## NAP1L1 – Nucleosome assembly protein 1 like 1 in Sus scrofa

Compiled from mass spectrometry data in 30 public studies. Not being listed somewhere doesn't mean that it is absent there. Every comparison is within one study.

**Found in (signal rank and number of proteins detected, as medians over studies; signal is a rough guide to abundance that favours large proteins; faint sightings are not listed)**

pancreatic ductal organoids: #270 of 8300 (1 study)
IPEC-J2 cells (Sus scrofa with Salmonella enterica): #150 of 2100 (1 study)
IPEC-J2 cells: #180 of 2000 (1 study)
proximal colon: #470 of 3500 (1 study)
granulosa cells: #490 of 3700 (2 studies, 310 to 670)
peripheral blood mononuclear cells: #460 of 2800 (1 study)
distal colon: #510 of 3200 (1 study)
lung: #630 of 4600 (1 study)
jejunum (Sus scrofa domesticus with Porcine epidemic diarrhea virus): #340 of 1300 (1 study)
pancreas: #840 of 6500 (2 studies, 590 to 1100)
breast: #520 of 2200 (1 study)
lung: #750 of 4200 (2 studies, 650 to 850)
anterior pituitary cells: #920 of 6400 (1 study)
jejunum: #440 of 1300 (1 study)
airway leukocytes: #600 of 2400 (1 study)
blood plasma: #410 of 1000 (1 study)
skeletal muscle: #730 of 3000 (1 study)
cerebral cortex: #920 of 4600 (1 study)
cecum: #830 of 3500 (1 study)
caudate nucleus: #1000 of 5100 (1 study)
lung upper lobe: #790 of 2900 (1 study)
left atrium: #1100 of 5200 (1 study)
endometrium: #1100 of 5100 (1 study)
liver: #1100 of 5600 (1 study)
ileum: #870 of 3300 (1 study)
lung lower lobe: #870 of 3200 (1 study)
right atrium: #1200 of 5200 (1 study)
longissimus dorsi muscle: #1200 of 5100 (1 study)
left ventricle: #1200 of 5000 (1 study)
vocal fold: #690 of 1600 (1 study)
stomach fundus: #920 of 2400 (1 study)
right ventricle: #1300 of 5000 (1 study)
duodenum: #1200 of 3500 (1 study)
heart left ventricle: #1200 of 3500 (1 study)
jejunum: #1400 of 3500 (1 study)
small intestine submucosa: #880 of 1300 (1 study)
oocytes: #1100 of 1700 (1 study)
kidney: #1500 of 3300 (1 study)
fermented sausage (Sus scrofa with Lactococcus lactis): #1200 of 1900 (1 study)
heart: #1400 of 2400 (1 study)
pituitary gland: #2300 of 6400 (1 study)
stomach pylorus: #1600 of 3000 (1 study)
artery: #1400 of 2100 (1 study)

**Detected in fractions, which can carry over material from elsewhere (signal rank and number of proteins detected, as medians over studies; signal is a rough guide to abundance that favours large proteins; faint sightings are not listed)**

small intestine, decellularized extracellular matrix: #180 of 730 (1 study)